# MFDX1 Adrenodoxin-like protein 1, mitochondrial in Arabidopsis thaliana

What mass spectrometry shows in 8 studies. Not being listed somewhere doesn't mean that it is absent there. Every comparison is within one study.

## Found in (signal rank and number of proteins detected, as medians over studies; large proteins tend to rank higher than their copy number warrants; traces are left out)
* mature pollen; #1800 of 3700 (1 study)
* seedling; #3400 of 6300 (3 studies, 890 to 4200)
* root; #4500 of 7100 (2 studies, 4400 to 4700)

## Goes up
* lon1-1 mutant vs wild type Col-0, in 8-day-old dark-grown seedlings of Arabidopsis thaliana: 1.7-fold (n=3)

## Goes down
* 72 h white light vs 0 h (etiolated), in whole seedlings of Arabidopsis thaliana Col-0 grown 3 days in the dark: 1.5-fold (n=3)